Rattus norvegicus Slc3a1 Amino acid transporter heavy chain SLC3A1

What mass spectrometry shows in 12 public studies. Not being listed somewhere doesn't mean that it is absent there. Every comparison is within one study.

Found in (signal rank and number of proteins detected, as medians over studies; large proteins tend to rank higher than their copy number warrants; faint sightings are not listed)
• urine; rank 29 of 1900 (1 study)
• kidney tubules; rank 290 of 5900 (1 study)
• kidney; rank 300 of 4000 (6 studies, 140 to 470)
• glomerulus; rank 430 of 6200 (1 study)
• intestinal fluid; rank 190 of 480 (1 study)
• skeletal muscle; rank 780 of 3400 (1 study)
• right ventricle; rank 2500 of 5300 (1 study)

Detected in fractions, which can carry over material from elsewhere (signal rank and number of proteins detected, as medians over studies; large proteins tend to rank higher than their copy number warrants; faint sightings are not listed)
• urine, extracellular vesicles; rank 27 of 410 (1 study)
• kidney, mitochondria; rank 240 of 810 (1 study)

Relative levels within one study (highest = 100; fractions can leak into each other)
• kidney 100

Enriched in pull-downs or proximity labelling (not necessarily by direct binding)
• AKAP2 immunoprecipitation vs control IgG, in anti-AKAP2 immunoprecipitations from primary rat cardiac fibroblasts: quantified only in AKAP2 IP (n=3)

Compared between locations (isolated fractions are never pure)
• kidney vs lung, in Rattus norvegicus: quantified only in kidney (n=8, technical repeats)
• kidney vs liver, in Rattus norvegicus: quantified only in kidney (n=3)
• tubules vs glomeruli, after ex vivo perifusion, in Rattus norvegicus: 2× higher (n=3)
• lung vs kidney, in Rattus norvegicus: quantified only in kidney (n=4)